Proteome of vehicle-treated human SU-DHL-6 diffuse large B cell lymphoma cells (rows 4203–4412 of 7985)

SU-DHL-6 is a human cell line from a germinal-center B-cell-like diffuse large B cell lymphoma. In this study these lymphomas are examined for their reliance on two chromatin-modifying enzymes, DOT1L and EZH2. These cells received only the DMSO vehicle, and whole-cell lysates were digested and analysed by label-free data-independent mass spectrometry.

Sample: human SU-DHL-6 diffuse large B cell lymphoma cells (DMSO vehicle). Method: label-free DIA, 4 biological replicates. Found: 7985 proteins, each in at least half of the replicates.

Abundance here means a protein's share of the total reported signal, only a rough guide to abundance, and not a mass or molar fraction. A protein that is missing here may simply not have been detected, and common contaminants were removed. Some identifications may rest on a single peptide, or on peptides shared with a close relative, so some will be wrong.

| Gene | Protein id | Share (ppm) |
| --- | --- | --- |
| VMA12 | Q8N511 | 14 |
| COX16 | Q9P0S2 | 14 |
| CHEK2 | O96017 | 14 |
| NAV1 | Q8NEY1 | 14 |
| SIRT6 | Q8N6T7 | 14 |
| CEP41 | Q9BYV8 | 14 |
| TP53BP2 | Q13625 | 14 |
| BCKDK | O14874 | 14 |
| ACAD8 | Q9UKU7 | 14 |
| TNIP1 | Q15025 | 14 |
| TRAPPC6A | O75865 | 14 |
| IFT25 | Q9Y547 | 14 |
| RANBP9 | Q96S59 | 14 |
| TRIM24 | O15164 | 14 |
| BCR | P11274 | 14 |
| CUSTOS | Q96C57 | 14 |
| NAA40 | Q86UY6 | 14 |
| RFWD3 | Q6PCD5 | 14 |
| SAMD9 | Q5K651 | 14 |
| NCOR1 | O75376 | 14 |
| DDA1 | Q9BW61 | 14 |
| GABPB1 | Q06547 | 14 |
| GNPAT | O15228 | 14 |
| SYNE2 | Q8WXH0 | 14 |
| C1GALT1 | Q9NS00 | 14 |
| ZNF267 | Q14586 | 14 |
| RIPK1 | Q13546 | 14 |
| SREK1 | Q8WXA9 | 14 |
| LGR5 | O75473 | 14 |
| ZNF280C | Q8ND82 | 14 |
| URGCP | Q8TCY9 | 14 |
| POLR3D | P05423 | 14 |
| ILVBL | A1L0T0 | 14 |
| PSEN1 | P49768 | 14 |
| PRKD2 | Q9BZL6 | 14 |
| GNPNAT1 | Q96EK6 | 14 |
| CCDC9 | Q9Y3X0 | 14 |
| WBP4 | O75554 | 14 |
| SLC2A5 | P22732 | 14 |
| LMBRD2 | Q68DH5 | 14 |
| SYS1 | Q8N2H4 | 14 |
| SRBD1 | Q8N5C6 | 14 |
| LIMD1 | Q9UGP4 | 14 |
| TMEM201 | Q5SNT2 | 14 |
| ERCC6 | Q03468 | 14 |
| ERCC3 | P19447 | 14 |
| MAP7D1 | Q3KQU3 | 14 |
| P2RX7 | Q99572 | 14 |
| TBC1D10B | Q4KMP7 | 14 |
| UCKL1 | Q9NWZ5 | 14 |
| COG8 | Q96MW5 | 14 |
| VMA22 | Q96NT0 | 14 |
| NLRX1 | Q86UT6 | 14 |
| MTFP1 | Q9UDX5 | 14 |
| SQLE | Q14534 | 14 |
| BRD8 | Q9H0E9 | 14 |
| EPS15 | P42566 | 14 |
| MTMR14 | Q8NCE2 | 14 |
| CDK2AP1 | O14519 | 14 |
| TSC2 | P49815 | 14 |
| C9orf40 | Q8IXQ3 | 14 |
| SEC24A | O95486 | 14 |
| ARL6IP4 | Q66PJ3 | 14 |
| NAA35 | Q5VZE5 | 14 |
| LTN1 | O94822 | 14 |
| FOXK2 | Q01167 | 14 |
| RBMXL1 | Q96E39 | 14 |
| CLN3 | Q13286 | 14 |
| MIEN1 | Q9BRT3 | 14 |
| COQ3 | Q9NZJ6 | 14 |
| CAMK1D | Q8IU85 | 14 |
| UIMC1 | Q96RL1 | 14 |
| STX16 | O14662 | 14 |
| FADS3 | Q9Y5Q0 | 14 |
| STARD3 | Q14849 | 14 |
| SRSF8 | Q9BRL6 | 14 |
| CAST | P20810 | 14 |
| RAB3A | P20336 | 14 |
| CIR1 | Q86X95 | 14 |
| TIMM23 | O14925 | 14 |
| FAM241A | Q8N8J7 | 14 |
| TRIM65 | Q6PJ69 | 14 |
| STARD3NL | O95772 | 14 |
| ZNF430 | Q9H8G1 | 14 |
| CLK3 | P49761 | 14 |
| ST6GAL1 | P15907 | 14 |
| CPS1 | P31327 | 14 |
| ZNF691 | Q5VV52 | 14 |
| PTPN9 | P43378 | 14 |
| STX10 | O60499 | 14 |
| LUZP1 | Q86V48 | 14 |
| PFDN5 | Q99471 | 14 |
| CPNE2 | Q96FN4 | 14 |
| NLN | Q9BYT8 | 14 |
| RETSAT | Q6NUM9 | 14 |
| ITGA5 | P08648 | 14 |
| TMEM9B | Q9NQ34 | 14 |
| DNM3 | Q9UQ16 | 14 |
| CENPU | Q71F23 | 14 |
| ROGDI | Q9GZN7 | 14 |
| PLOD1 | Q02809 | 14 |
| CHCHD6 | Q9BRQ6 | 14 |
| RASSF7 | Q02833 | 14 |
| INTS14 | Q96SY0 | 14 |
| TM7SF2 | O76062 | 14 |
| PRXL2A | Q9BRX8 | 14 |
| NCKIPSD | Q9NZQ3 | 14 |
| TNFAIP8 | O95379 | 14 |
| SNTB2 | Q13425 | 14 |
| TRIM56 | Q9BRZ2 | 14 |
| CDS2 | O95674 | 14 |
| ZNF93 | P35789 | 14 |
| NKTR | P30414 | 14 |
| VRK2 | Q86Y07 | 14 |
| INPPL1 | O15357 | 14 |
| SMARCA2 | P51531 | 14 |
| RGS16 | O15492 | 14 |
| ABHD17B | Q5VST6 | 14 |
| TMUB1 | Q9BVT8 | 14 |
| MYBL2 | P10244 | 13 |
| ATAD5 | Q96QE3 | 13 |
| HTRA2 | O43464 | 13 |
| PARP2 | Q9UGN5 | 13 |
| TAF8 | Q7Z7C8 | 13 |
| FAM133B | Q5BKY9 | 13 |
| FADS1 | O60427 | 13 |
| RNF167 | Q9H6Y7 | 13 |
| DCP1B | Q8IZD4 | 13 |
| CDKAL1 | Q5VV42 | 13 |
| GIPC1 | O14908 | 13 |
| WDFY4 | Q6ZS81 | 13 |
| TAF9B | Q9HBM6 | 13 |
| THNSL1 | Q8IYQ7 | 13 |
| TAF6 | P49848 | 13 |
| CAMKMT | Q7Z624 | 13 |
| USP22 | Q9UPT9 | 13 |
| SORT1 | Q99523 | 13 |
| XPNPEP3 | Q9NQH7 | 13 |
| DGLUCY | Q7Z3D6 | 13 |
| PKMYT1 | Q99640 | 13 |
| RRAS | P10301 | 13 |
| MRFAP1 | Q9Y605 | 13 |
| MTCL2 | O94964 | 13 |
| ATP6AP2 | O75787 | 13 |
| BABAM2 | Q9NXR7 | 13 |
| MTPN | P58546 | 13 |
| RFTN1 | Q14699 | 13 |
| BRD7 | Q9NPI1 | 13 |
| SNRNP27 | Q8WVK2 | 13 |
| ARHGAP27 | Q6ZUM4 | 13 |
| ZNF830 | Q96NB3 | 13 |
| LIG3 | P49916 | 13 |
| VPS52 | Q8N1B4 | 13 |
| TRABD | Q9H4I3 | 13 |
| STX17 | P56962 | 13 |
| UBIAD1 | Q9Y5Z9 | 13 |
| APAF1 | O14727 | 13 |
| MIEF1 | Q9NQG6 | 13 |
| BNIP3L | O60238 | 13 |
| C1orf198 | Q9H425 | 13 |
| NT5DC2 | Q9H857 | 13 |
| MED8 | Q96G25 | 13 |
| PMF1 | Q6P1K2 | 13 |
| STAM2 | O75886 | 13 |
| PIKFYVE | Q9Y2I7 | 13 |
| ANAPC2 | Q9UJX6 | 13 |
| PHF23 | Q9BUL5 | 13 |
| RIOK2 | Q9BVS4 | 13 |
| DHX33 | Q9H6R0 | 13 |
| SLC25A29 | Q8N8R3 | 13 |
| PEX19 | P40855 | 13 |
| FCER2 | P06734 | 13 |
| QRSL1 | Q9H0R6 | 13 |
| GMIP | Q9P107 | 13 |
| RBBP8 | Q99708 | 13 |
| RINT1 | Q6NUQ1 | 13 |
| ATF7IP | Q6VMQ6 | 13 |
| CAPN7 | Q9Y6W3 | 13 |
| KDM1B | Q8NB78 | 13 |
| POU2F1 | P14859 | 13 |
| MT-CO1 | P00395 | 13 |
| RICTOR | Q6R327 | 13 |
| ZYX | Q15942 | 13 |
| AKAP11 | Q9UKA4 | 13 |
| CHAC2 | Q8WUX2 | 13 |
| TRIM21 | P19474 | 13 |
| GPD2 | P43304 | 13 |
| DECR2 | Q9NUI1 | 13 |
| SHKBP1 | Q8TBC3 | 13 |
| LGALS8 | O00214 | 13 |
| ACSL5 | Q9ULC5 | 13 |
| STAT2 | P52630 | 13 |
| PIP4K2A | P48426 | 13 |
| TOMM7 | Q9P0U1 | 13 |
| ACTG2 | P63267 | 13 |
| PXDN | Q92626 | 13 |
| RCC1L | Q96I51 | 13 |
| SCAMP4 | Q969E2 | 13 |
| NISCH | Q9Y2I1 | 13 |
| NSMCE2 | Q96MF7 | 13 |
| BRAP | Q7Z569 | 13 |
| ZNG1A | Q9BRT8 | 13 |
| ANKRD52 | Q8NB46 | 13 |
| DPF2 | Q92785 | 13 |
| NFATC2IP | Q8NCF5 | 13 |
| RFT1 | Q96AA3 | 13 |
| COX7B | P24311 | 13 |
| HMGN3 | Q15651 | 13 |
| HMGCR | P04035 | 13 |
| GPCPD1 | Q9NPB8 | 13 |